**Rosette leaf proteins of isoprene-emitting versus wild-type Arabidopsis thaliana under drought**

Six-week-old Arabidopsis expressing a Eucalyptus globulus isoprene synthase and wild-type plants were brought to moderate drought by keeping soil moisture at 30% of field capacity, and were held there before their rosette leaves were harvested. Isoprene, made from the plastid MEP pathway, is thought to help leaves tolerate abiotic stress. Leaf protein was measured by label-free LC-MS/MS.

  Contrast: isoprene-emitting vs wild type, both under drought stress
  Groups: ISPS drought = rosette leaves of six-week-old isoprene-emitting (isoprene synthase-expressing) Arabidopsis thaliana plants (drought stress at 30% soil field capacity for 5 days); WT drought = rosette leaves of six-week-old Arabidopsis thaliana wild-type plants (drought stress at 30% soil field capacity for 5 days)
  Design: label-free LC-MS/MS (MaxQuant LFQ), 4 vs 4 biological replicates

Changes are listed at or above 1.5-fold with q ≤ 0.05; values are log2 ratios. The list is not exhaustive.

Of 2427 proteins compared, 2 were higher and none lower in “ISPS drought” than in “WT drought”.

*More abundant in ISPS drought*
Gene,Description,Log2 fold change,Same direction in
At5g44400,Berberine bridge enzyme-like 26,+1.2,3/3
RPL6A,Large ribosomal subunit protein eL6z,+1.2,4/4

Under drought, berberine bridge enzyme-like 26 and ribosomal protein eL6 are higher in the emitting line than in the non-emitting plants. Berberine bridge enzyme-like proteins are FAD-dependent oxidases, some of which oxidize monolignol alcohols and are linked to defence.